== Xenopus laevis Keratin, type I cytoskeletal 18-B (krt18-b) ==

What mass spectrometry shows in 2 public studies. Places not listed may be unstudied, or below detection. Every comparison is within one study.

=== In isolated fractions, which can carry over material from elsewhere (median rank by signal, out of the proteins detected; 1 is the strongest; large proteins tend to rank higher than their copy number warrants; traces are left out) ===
* egg extract, sucrose gradient fraction	#82 of 2000 (1 study)
* egg extract, chromatin	#360 of 1200 (1 study)

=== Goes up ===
* chromatin-bound proteins from sperm chromatin incubated in Xenopus laevis egg extract | Polk depletion vs mock depletion, on UV-C treated sperm chromatin | 2.1-fold (n=4)